# PA14_60560, DksA C4-type domain-containing protein, Pseudomonas aeruginosa

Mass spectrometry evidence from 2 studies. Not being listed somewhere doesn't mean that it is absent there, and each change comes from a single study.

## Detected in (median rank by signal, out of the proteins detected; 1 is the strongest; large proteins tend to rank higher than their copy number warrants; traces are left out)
- cultured cells: rank 2600 of 4400 (1 study)

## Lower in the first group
- nutrient-replete growth vs 48 h nitrogen starvation — Pseudomonas aeruginosa UCBPP-PA14 cells in MOPS minimal medium — 84× (n=4)
- 3 h vs 1 h of growth — Pseudomonas aeruginosa PA14 liquid cultures — 1.9× (n=4)